**Dlg5, Disks large homolog 5, Rattus norvegicus**

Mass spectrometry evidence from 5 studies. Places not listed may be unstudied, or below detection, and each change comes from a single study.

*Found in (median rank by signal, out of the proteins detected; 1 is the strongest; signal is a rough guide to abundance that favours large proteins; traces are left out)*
cultured neuronal cells	#1100 of 6300 (1 study)
neurointermediate lobe of pituitary	#5400 of 7800 (1 study)
INS-1E cells	#6900 of 10000 (1 study)

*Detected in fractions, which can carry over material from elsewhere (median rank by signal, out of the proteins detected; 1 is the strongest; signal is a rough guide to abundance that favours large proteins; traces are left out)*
kidney, mitochondria	#240 of 810 (1 study)

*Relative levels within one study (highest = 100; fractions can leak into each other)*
fractions of INS-1E cells: nucleus 100, membranes 15, whole 15, cytoplasm 8

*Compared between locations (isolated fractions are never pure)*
nucleus vs total lysate — Rattus norvegicus INS-1E cells — 6.5× higher (n=3)

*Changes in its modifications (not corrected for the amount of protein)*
S1148 phosphorylation (D4A3K3): DNP vs untreated — differentiated rat L6 myotubes — 1.9× lower (n=4)
S756 phosphorylation (D4A3K3): aripiprazole vs untreated — differentiated rat L6 myotubes — 1.5× higher (n=4)
S970 phosphorylation (D4A3K3): aripiprazole vs untreated — differentiated rat L6 myotubes — 3.1× lower (n=4)
S973 phosphorylation (D4A3K3): aripiprazole vs untreated — differentiated rat L6 myotubes — 3.1× lower (n=4)